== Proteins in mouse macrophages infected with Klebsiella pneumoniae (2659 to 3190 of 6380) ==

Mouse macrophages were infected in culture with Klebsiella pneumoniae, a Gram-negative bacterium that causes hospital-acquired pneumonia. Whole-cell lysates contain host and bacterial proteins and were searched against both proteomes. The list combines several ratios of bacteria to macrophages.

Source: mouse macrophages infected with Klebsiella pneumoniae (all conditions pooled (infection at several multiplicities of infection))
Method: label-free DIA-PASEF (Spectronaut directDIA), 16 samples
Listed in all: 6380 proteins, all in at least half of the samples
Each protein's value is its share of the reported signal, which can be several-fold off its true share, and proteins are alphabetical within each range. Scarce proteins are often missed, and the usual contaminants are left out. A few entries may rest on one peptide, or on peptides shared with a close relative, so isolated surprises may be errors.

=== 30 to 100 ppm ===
gene	protein id	matched species
Aatf	Q9JKX4	Mus musculus
Abcd1	P48410	Mus musculus
Abi3	Q8BYZ1	Mus musculus
Acsf2	Q8VCW8	Mus musculus
Agap3	Q8VHH5	Mus musculus
Anapc7	Q9WVM3	Mus musculus
Apaf1	O88879	Mus musculus
Arhgap30	Q640N3	Mus musculus
Arl1	P61211	Mus musculus
Arl6ip4	Q9JM93	Mus musculus
Armc10	Q9D0L7	Mus musculus
Atg5	Q99J83	Mus musculus
Atp6v1d	P57746	Mus musculus
Aurkb	O70126	Mus musculus
Aven	Q9D9K3	Mus musculus
B4galt1	P15535	Mus musculus
Bacc1	Q9DCT6	Mus musculus
Bcl10	Q9Z0H7	Mus musculus
Bcs1l	Q9CZP5	Mus musculus
Bloc1s1	O55102	Mus musculus
Brd2	Q7JJ13	Mus musculus
Bst2	Q8R2Q8	Mus musculus
Cdc16	Q8R349	Mus musculus
Cdipt	Q8VDP6	Mus musculus
Cdk5	P49615	Mus musculus
Cep170	Q6A065	Mus musculus
Cggbp1	Q8BHG9	Mus musculus
Cog5	Q8C0L8	Mus musculus
Cops6	O88545	Mus musculus
Coq4	Q8BGB8	Mus musculus
Coro1b	Q9WUM3	Mus musculus
Cpped1	Q8BFS6	Mus musculus
Cttnbp2nl	Q99LJ0	Mus musculus
Cux1	P53564	Mus musculus
Ddx11	Q6AXC6	Mus musculus
Dennd4c	A6H8H2	Mus musculus
Desi1	Q9CQT7	Mus musculus
Diaph1	O08808	Mus musculus
Dnaaf10	Q8BGF3	Mus musculus
Dnajc3	Q91YW3	Mus musculus
Dock1	Q8BUR4	Mus musculus
Dok2	O70469	Mus musculus
Dok3	Q9QZK7	Mus musculus
Dr1	Q91WV0	Mus musculus
Eif2d	Q61211	Mus musculus
Emc7	Q9EP72	Mus musculus
Engase	Q8BX80	Mus musculus
Ephb2/Epha7	P54763	Mus musculus
Eps15	P42567	Mus musculus
Etfdh	Q921G7	Mus musculus
Fcgr2	P08101	Mus musculus
Fnbp4	Q6ZQ03	Mus musculus
Gk	Q64516	Mus musculus
Glyr1	D3YYT1	Mus musculus
Gopc	Q8BH60	Mus musculus
Gtf3c4	Q8BMQ2	Mus musculus
Hcfc2	Q9D968	Mus musculus
Hdhd5	Q91WM2	Mus musculus
Hemk2	Q6SKR2	Mus musculus
Hmbs	P22907	Mus musculus
idi	A6TDP3	Klebsiella pneumoniae
Il1b	P10749	Mus musculus
Il1rap	Q61730	Mus musculus
Imp3	Q921Y2	Mus musculus
Kif21a	Q9QXL2	Mus musculus
Kif21b	Q9QXL1	Mus musculus
Kifc1	Q9QWT9	Mus musculus
Kpna4	O35343	Mus musculus
Kri1	F6WIU1	Mus musculus
Lcp2	Q60787	Mus musculus
Lhpp	Q9D7I5	Mus musculus
Lipa	Q9Z0M5	Mus musculus
Mcrip1	Q3UGS4	Mus musculus
Mesd	Q9ERE7	Mus musculus
Mlh1	Q9JK91	Mus musculus
Mospd2	Q9CWP6	Mus musculus
Mrpl23	O35972	Mus musculus
Mrps6	P58064	Mus musculus
Myo9b	Q9QY06	Mus musculus
Ncoa5	Q91W39	Mus musculus
Ndufa9	Q9DC69	Mus musculus
Nmd3	Q99L48	Mus musculus
Noc2l	Q9WV70	Mus musculus
Nqo2	Q9JI75	Mus musculus
Nrp2	O35375	Mus musculus
Orc2	Q60862	Mus musculus
P2rx7	Q9Z1M0	Mus musculus
Pbrm1	Q8BSQ9	Mus musculus
Peds1	Q99LQ7	Mus musculus
Pelo	Q80X73	Mus musculus
Phax	Q9JJT9	Mus musculus
Phc2	Q9QWH1	Mus musculus
Phf6	Q9D4J7	Mus musculus
Pip4k2a	O70172	Mus musculus
Plek	Q9JHK5	Mus musculus
Ppm1f	Q8CGA0	Mus musculus
Ppp3cb	P48453	Mus musculus
Ppt1	O88531	Mus musculus
Prkag1	O54950	Mus musculus
Prorsd1	Q9D820	Mus musculus
Prpf38b	Q80SY5	Mus musculus
Ptcd2	Q8R3K3	Mus musculus
Ptgr2	Q8VDQ1	Mus musculus
Pts	Q9R1Z7	Mus musculus
Pum2	Q80U58	Mus musculus
Purb	O35295	Mus musculus
Rab3gap1	Q80UJ7	Mus musculus
Rab4b	Q91ZR1	Mus musculus
Rad23a	P54726	Mus musculus
Raph1	F2Z3U3	Mus musculus
Rasa3	Q60790	Mus musculus
Reep5	G3X8R0	Mus musculus
RO60	O08848	Mus musculus
Rpap3	Q9D706	Mus musculus
Rps6kb1	Q8BSK8	Mus musculus
Scfd1	Q8BRF7	Mus musculus
Sdhaf2	Q8C6I2	Mus musculus
Sec24a	A2AA71	Mus musculus
Seh1l	Q8R2U0	Mus musculus
Septin8	Q8CHH9	Mus musculus
Sf3a2	G3UVU2	Mus musculus
Sf3b5	Q923D4	Mus musculus
Slc39a10	Q6P5F6	Mus musculus
Slc4a1ap	E9PX68	Mus musculus
Smarce1	O54941	Mus musculus
Sord	Q64442	Mus musculus
Srgap2	Q91Z67	Mus musculus
Srsf2	Q62093	Mus musculus
Stxbp2	Q64324	Mus musculus
Tarbp1	E9Q368	Mus musculus
Tdp1	Q8BJ37	Mus musculus
Tha1	Q6XPS7	Mus musculus
Tiprl	Q8BH58	Mus musculus
Tlr2	Q9QUN7	Mus musculus
Tmem205	Q91XE8	Mus musculus
Tnfaip8l2	Q9D8Y7	Mus musculus
Tpp1	O89023	Mus musculus
Trappc2l	Q9JME7	Mus musculus
Trip13	Q3UA06	Mus musculus
Trir	Q9D735	Mus musculus
Trmt5	Q9D0C4	Mus musculus
Trmt6	Q8CE96	Mus musculus
Trmt61a	Q80XC2	Mus musculus
Ube2t	Q9CQ37	Mus musculus
Ubl5	Q9EPV8	Mus musculus
Usp47	Q8BY87	Mus musculus
Vps36	Q91XD6	Mus musculus
Vps45	P97390	Mus musculus
Wbp2	P97765	Mus musculus
Xab2	Q9DCD2	Mus musculus
Yipf3	Q3UDR8	Mus musculus
ynfA	A6TCF5	Klebsiella pneumoniae
Yrdc	Q3U5F4	Mus musculus
Zbtb7a	O88939	Mus musculus
Zfr	O88532	Mus musculus
Znf207	Q9JMD0	Mus musculus

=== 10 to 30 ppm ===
gene	protein id	matched species
Abcf3	Q8K268	Mus musculus
Abhd16a	Q9Z1Q2	Mus musculus
Abi3bp	A0A338P6S8	Mus musculus
Acbd3	Q8BMP6	Mus musculus
Acbd6	Q9D061	Mus musculus
Acsl1	P41216	Mus musculus
Adam17	Q9Z0F8	Mus musculus
Aga	Q64191	Mus musculus
Agfg1	Q8K2K6	Mus musculus
Agpat5	Q9D1E8	Mus musculus
Aim2	Q91VJ1	Mus musculus
Akap1	O08715	Mus musculus
Akap10	O88845	Mus musculus
Akr1b10	G5E895	Mus musculus
Angel2	Q8K1C0	Mus musculus
Ankrd52	Q8BTI7	Mus musculus
Ankrd6	Q69ZU8	Mus musculus
Anln	Q8K298	Mus musculus
Ap3s1	Q9DCR2	Mus musculus
Apobec1	P51908	Mus musculus
Appl2	Q8K3G9	Mus musculus
Arhgap10	Q6Y5D8	Mus musculus
Arhgdib	Q61599	Mus musculus
Arid1a	A2BH40	Mus musculus
Ark2n	Q0VAW6	Mus musculus
Ascc2	Q91WR3	Mus musculus
Ascc3	E9PZJ8	Mus musculus
Atf2	P16951	Mus musculus
Atg101	Q9D8Z6	Mus musculus
Atxn3	Q9CVD2	Mus musculus
Bag5	Q8CI32	Mus musculus
Baiap2	Q8BKX1	Mus musculus
Bco1	Q9JJS6	Mus musculus
Bhlhe40	O35185	Mus musculus
Bicd2	Q921C5	Mus musculus
Bloc1s4	Q8VED2	Mus musculus
Borcs6	Q9D6W8	Mus musculus
Bphl	Q8R164	Mus musculus
Brd3	Q8K2F0	Mus musculus
Brk1	Q91VR8	Mus musculus
Capns1	O88456	Mus musculus
Card9	A2AIV8	Mus musculus
Cbfb	Q08024	Mus musculus
Cc2d1a	Q8K1A6	Mus musculus
Ccdc86	Q9JJ89	Mus musculus
Ccdc88b	Q4QRL3	Mus musculus
Cd180	Q62192	Mus musculus
Cdc42ep2	Q8JZX9	Mus musculus
Cdc42ep4	Q9JM96	Mus musculus
Cdca5	Q9CPY3	Mus musculus
Cfl2	P45591	Mus musculus
Chchd1	Q9CQA6	Mus musculus
Chchd10	Q7TNL9	Mus musculus
Chchd6	Q91VN4	Mus musculus
Chd7	A2AJK6	Mus musculus
Chmp7	Q8R1T1	Mus musculus
Ciao3	Q7TMW6	Mus musculus
Cimip2b	A2AIP0	Mus musculus
Cip2a	Q8BWY9	Mus musculus
Cisd2	Q9CQB5	Mus musculus
Clic5	Q8BXK9	Mus musculus
Clpb	Q60649	Mus musculus
Cnot10	Q8BH15	Mus musculus
Coa5	Q99M07	Mus musculus
Commd6	Q3V4B5	Mus musculus
Commd8	Q9CZG3	Mus musculus
Cpsf4	Q8BQZ5	Mus musculus
Cpt2	P52825	Mus musculus
Crat	P47934	Mus musculus
Crebbp	P45481	Mus musculus
Crtap	Q9CYD3	Mus musculus
Cstf1	Q99LC2	Mus musculus
Ctcf	Q61164	Mus musculus
Ctsl	P06797	Mus musculus
Ctu2	Q3U308	Mus musculus
Cul3	Q9JLV5	Mus musculus
Cul4b	A2A432	Mus musculus
Cwc27	Q3TKY6	Mus musculus
Cxcl10	P17515	Mus musculus
Cyb5r1	Q9DB73	Mus musculus
Cyb5r4	Q3TDX8	Mus musculus
Cyp20a1	Q8BKE6	Mus musculus
Cyp4v2	Q9DBW0	Mus musculus
D2hgdh	Q8CIM3	Mus musculus
Dcaf7	P61963	Mus musculus
Dctn5	Q9QZB9	Mus musculus
Deptor	Q570Y9	Mus musculus
Dffa	O54786	Mus musculus
Dgkz	A0A668KL90	Mus musculus
Dhcr7	O88455	Mus musculus
Dhdh	Q9DBB8	Mus musculus
Dhrs7	Q9CXR1	Mus musculus
Dhx35	A2ACQ1	Mus musculus
Dhx36	Q8VHK9	Mus musculus
Dhx38	Q80X98	Mus musculus
Dip2a	Q8BWT5	Mus musculus
Dlgap5	Q8K4R9	Mus musculus
Dnajb11	Q99KV1	Mus musculus
Dnajc17	Q91WT4	Mus musculus
Dnajc19	Q9CQV7	Mus musculus
Dnajc2	P54103	Mus musculus
Dph5	Q9CWQ0	Mus musculus
Dpm3	Q9D1Q4	Mus musculus
Dtd1	Q9DD18	Mus musculus
E2f4	Q8R0K9	Mus musculus
Eef1akmt1	Q9CY45	Mus musculus
Eef1akmt4-Ece2/Eef1akmt4	P0DPD9	Mus musculus
Efcab8	H3BL58	Mus musculus
Eif1ad	Q3THJ3	Mus musculus
Eif4enif1	Q9EST3	Mus musculus
Ell	O08856	Mus musculus
Eml3	Q8VC03	Mus musculus
Entpd1	P55772	Mus musculus
Erbin	Q80TH2	Mus musculus
Ercc6l	Q8BHK9	Mus musculus
Ermp1	Q3UVK0	Mus musculus
Exosc1	Q9DAA6	Mus musculus
Ezh2	Q61188	Mus musculus
Fam3c	Q91VU0	Mus musculus
Fbxw21	Q3UWS5	Mus musculus
Fdx1	P46656	Mus musculus
Fhod1	Q6P9Q4	Mus musculus
Fmr1	P35922	Mus musculus
Fndc7	J3QMB8	Mus musculus
FRRS1	Q8K385	Mus musculus
Fyn	P39688	Mus musculus
Galnt2	Q6PB93	Mus musculus
gapA	A6T7Q9	Klebsiella pneumoniae
Gatb	Q99JT1	Mus musculus
Gda	Q9R111	Mus musculus
Gde1	Q9JL56	Mus musculus
Get4	Q9D1H7	Mus musculus
Gfer	P56213	Mus musculus
Gga1	Q8R0H9	Mus musculus
Gle1	Q8R322	Mus musculus
Gmeb2	P58929	Mus musculus
Gnl3l	Q6PGG6	Mus musculus
Gnpnat1	Q9JK38	Mus musculus
Golga3	P55937	Mus musculus
Golga5	Q9QYE6	Mus musculus
Golgb1	E9PVZ8	Mus musculus
Gpaa1	Q9WTK3	Mus musculus
Grb2	Q60631	Mus musculus
Gripap1	Q8VD04	Mus musculus
Grpel2	O88396	Mus musculus
Gtf3c5	Q8R2T8	Mus musculus
H2ax	P27661	Mus musculus
Hars2	Q99KK9	Mus musculus
Haus5	Q9D786	Mus musculus
Hdhd3	Q9CYW4	Mus musculus
Helb	Q6NVF4	Mus musculus
Hsdl1	Q8BTX9	Mus musculus
Hspa14	Q99M31	Mus musculus
Hspa2	P17156	Mus musculus
Incenp	Q9WU62	Mus musculus
Itgb5	O70309	Mus musculus
Itm2c	Q91VK4	Mus musculus
Itpk1	Q8BYN3	Mus musculus
Itpr3	P70227	Mus musculus
Kbtbd2	G3X9X1	Mus musculus
Kctd17	E0CYD2	Mus musculus
Kdm1a	Q6ZQ88	Mus musculus
Kif20a	P97329	Mus musculus
Klhdc4	G3X961	Mus musculus
Knop1	Q9Z2Q2	Mus musculus
Lclat1	Q3UN02	Mus musculus
Ldlr	P35951	Mus musculus
Leo1	Q5XJE5	Mus musculus
Lgmn	O89017	Mus musculus
Lrrc20	Q8CI70	Mus musculus
Lrrc57	Q9D1G5	Mus musculus
Lrrfip2	A0A0G2JEP4	Mus musculus
LRWD1	Q8BUI3	Mus musculus
Lsm2	O35900	Mus musculus
Lxn	P70202	Mus musculus
Man1b1	A2AJ15	Mus musculus
Map2k1	P31938	Mus musculus
Map3k20	Q9ESL4	Mus musculus
Map4k1	P70218	Mus musculus
Mapkapk2	P49138	Mus musculus
Mark2	Q05512	Mus musculus
Mars2	Q499X9	Mus musculus
Mbnl2	Q8C181	Mus musculus
Mdp1	Q9D967	Mus musculus
Med18	Q9CZ82	Mus musculus
Med23	Q80YQ2	Mus musculus
Mef2a	Q60929	Mus musculus
Mettl16	Q9CQG2	Mus musculus
Mettl26	Q9DCS2	Mus musculus
Mettl6	Q8BVH9	Mus musculus
Mical1	Q8VDP3	Mus musculus
Mis12	Q9CY25	Mus musculus
Mndal	D0QMC3	Mus musculus
Mpc2	Q9D023	Mus musculus
Mpi	Q924M7	Mus musculus
Mrpl18	Q9CQL5	Mus musculus
Mrpl49	Q9CQ40	Mus musculus
Mrps11	Q9DCA2	Mus musculus
Mrps17	Q9CQE3	Mus musculus
Mrps2	Q924T2	Mus musculus
Mrps21	P58059	Mus musculus
Mrps25	Q9D125	Mus musculus
Mrps35	Q8BJZ4	Mus musculus
Mtmr6	Q8VE11	Mus musculus
Mtr	A6H5Y3	Mus musculus
Mtss1	Q8R1S4	Mus musculus
Mvb12a	Q78HU3	Mus musculus
Myadm	O35682	Mus musculus
Mypn	Q5DTJ9	Mus musculus
Naa35	Q6PHQ8	Mus musculus
Nadk	P58058	Mus musculus
Nagpa	Q8BJ48	Mus musculus
Ndufa12	Q7TMF3	Mus musculus
Ndufb10	Q9DCS9	Mus musculus
Ndufb4	Q9CQC7	Mus musculus
Ndufc2	Q9CQ54	Mus musculus
Ndufs4	Q9CXZ1	Mus musculus
Nelfa	Q8BG30	Mus musculus
Nelfb	Q8C4Y3	Mus musculus
Nfu1	Q9QZ23	Mus musculus
Nherf1	P70441	Mus musculus
Nmt2	O70311	Mus musculus
Noc3l	Q8VI84	Mus musculus
Nol10	Q5RJG1	Mus musculus
Nrp1	P97333	Mus musculus
Ntmt1	Q8R2U4	Mus musculus
Nup43	P59235	Mus musculus
Orc6	Q9WUJ8	Mus musculus
Osbpl11	Q8CI95	Mus musculus
Ovca2	Q9D7E3	Mus musculus
Pak1	G5E884	Mus musculus
Parp14	Q2EMV9	Mus musculus
Parp2	O88554	Mus musculus
Parp9	Q8CAS9	Mus musculus
Pcbd2	A0A0R4J1R7	Mus musculus
Pdpr	Q7TSQ8	Mus musculus
Pecr	Q99MZ7	Mus musculus
Pet117	P0DJF2	Mus musculus
Pgrmc1	O55022	Mus musculus
Phf10	Q9D8M7	Mus musculus
Pias4	Q9JM05	Mus musculus
Pigx	Q99LV7	Mus musculus
Pik3c2b	E9QAN8	Mus musculus
Pik3c3	Q6PF93	Mus musculus
Pik3cd	O35904	Mus musculus
Pik3r4	Q8VD65	Mus musculus
Pikfyve	Q9Z1T6	Mus musculus
Pin1	Q9QUR7	Mus musculus
Pip4p2	Q9CZX7	Mus musculus
Pira12	E9Q1Z6	Mus musculus
Pmm1	O35621	Mus musculus
Pnkd	Q69ZP3	Mus musculus
Polr1b	P70700	Mus musculus
Polr3a	B2RXC6	Mus musculus
Ppan	Q91YU8	Mus musculus
Ppfibp1	Q8C8U0	Mus musculus
Ppif	Q99KR7	Mus musculus
Ppil2	Q9D787	Mus musculus
Ppp3r1	Q63810	Mus musculus
Ppp4r3a	Q6P2K6	Mus musculus
Ppwd1	Q8CEC6	Mus musculus
Prp4k	Q61136	Mus musculus
Prrc2a	Q7TSC1	Mus musculus
Prxl2a	Q9CYH2	Mus musculus
Pstpip1	A0A0R4J0P5	Mus musculus
Ptk2b	E9Q2A6	Mus musculus
Q8C5K5	Q8C5K5	Mus musculus
Q8WUR0	Q8WUR0	Mus musculus
Q9CRC3	Q9CRC3	Mus musculus
Q9D937	Q9D937	Mus musculus
Qrsl1	Q9CZN8	Mus musculus
Qtrt2	B8ZXI1	Mus musculus
Rabep1	O35551	Mus musculus
Rabgef1	Q9JM13	Mus musculus
Racgap1	Q9WVM1	Mus musculus
Rasa1	E9PYG6	Mus musculus
Rbbp5	Q8BX09	Mus musculus
Rbbp6	P97868	Mus musculus
Rbm47	Q91WT8	Mus musculus
Rcor1	Q8CFE3	Mus musculus
Retsat	Q64FW2	Mus musculus
Rgs19	Q9CX84	Mus musculus
Rnf113a2	Q14B01	Mus musculus
Rnf20	Q5DTM8	Mus musculus
Rp2	Q9EPK2	Mus musculus
rplB	A6TEW9	Klebsiella pneumoniae
rplO	A6TEV3	Klebsiella pneumoniae
Rps15	P62843	Mus musculus
Rps19bp1	Q8C6B9	Mus musculus
Rragc	Q99K70	Mus musculus
Rrm2	P11157	Mus musculus
Rrp7a	Q9D1C9	Mus musculus
Rsf1	E9PWW9	Mus musculus
RTRAF	Q9CQE8	Mus musculus
Sco1	Q5SUC9	Mus musculus
Selenoi	Q80TA1	Mus musculus
Septin6	Q9R1T4	Mus musculus
Serpinb1a	Q9D154	Mus musculus
Sh3glb2	Q8R3V5	Mus musculus
Slc12a4	Q9JIS8	Mus musculus
Slc12a9	Q99MR3	Mus musculus
Slc16a1	P53986	Mus musculus
Slirp	Q9D8T7	Mus musculus
Smad4	P97471	Mus musculus
Smap2	Q7TN29	Mus musculus
Smpd4	Q6ZPR5	Mus musculus
Smpdl3a	P70158	Mus musculus
Snx15	Q91WE1	Mus musculus
Snx24	Q9CRB0	Mus musculus
Snx30	Q8CE50	Mus musculus
Snx8	Q8CFD4	Mus musculus
Spag7	Q7TNE3	Mus musculus
Specc1	Q5SXY1	Mus musculus
Sptlc2	P97363	Mus musculus
Sra1	Q80VJ2	Mus musculus
Srbd1	Q497V5	Mus musculus
Srek1	Q8BZX4	Mus musculus
Srp19	Q9D104	Mus musculus
Srsf10	Q9R0U0	Mus musculus
Stag2	O35638	Mus musculus
Stat3	P42227	Mus musculus
Steep1	Q8VDP2	Mus musculus
Strn3	B2RQS1	Mus musculus
Supv3l1	Q80YD1	Mus musculus
Sympk	Q80X82	Mus musculus
Tacc3	Q9JJ11	Mus musculus
Taco1	Q8K0Z7	Mus musculus
Tango2	P54797	Mus musculus
Tbc1d23	A0A2I3BRD1	Mus musculus
Tbcc	Q8VCN9	Mus musculus
Tbce	Q8CIV8	Mus musculus
Tbl2	Q9R099	Mus musculus
Tbrg1	Q3UB74	Mus musculus
tdcA	A6TAV1	Klebsiella pneumoniae
Tex264	E9Q137	Mus musculus
Tfe3	Q64092	Mus musculus
Thoc1	Q8R3N6	Mus musculus
Thoc5	Q8BKT7	Mus musculus
Ticam2	Q8BJQ4	Mus musculus
Timm21	Q8CCM6	Mus musculus
Tk1	P04184	Mus musculus
Tlr7	P58681	Mus musculus
Tmed5	Q9CXE7	Mus musculus
Tmem230	Q8CIB6	Mus musculus
Tmem263	Q9DAM7	Mus musculus
Tomm5	B1AXP6	Mus musculus
Tor1aip1	Q921T2	Mus musculus
Tradd	Q3U0V2	Mus musculus
Trappc11	B2RXC1	Mus musculus
Trmt1l	A2RSY6	Mus musculus
Trmu	Q9DAT5	Mus musculus
Trpv2	Q9WTR1	Mus musculus
Tsfm	Q9CZR8	Mus musculus
Tsnax	Q9QZE7	Mus musculus
Tstd3	Q9D0B5	Mus musculus
Ttc4	Q8R3H9	Mus musculus
Tyms	P07607	Mus musculus
Ube2d1	P61080	Mus musculus
Ube2o	Q6ZPJ3	Mus musculus
Ubr7	Q8BU04	Mus musculus
Ubxn7	Q6P5G6	Mus musculus
Ufsp2	Q99K23	Mus musculus
Upf3b	Q3ULL6	Mus musculus
Uqcr10	Q8R1I1	Mus musculus
Usp24	B1AY13	Mus musculus
Utp11	Q9CZJ1	Mus musculus
Vps4a	Q8VEJ9	Mus musculus
Washc3	Q9CR27	Mus musculus
Washc4	Q3UMB9	Mus musculus
Wdr55	Q9CX97	Mus musculus
Wdr81	Q5ND34	Mus musculus
Wdr89	Q9D0R9	Mus musculus
Wrnip1	Q91XU0	Mus musculus
Xrcc5	P27641	Mus musculus
Yipf4	Q8C407	Mus musculus
Zfyve19	Q9DAZ9	Mus musculus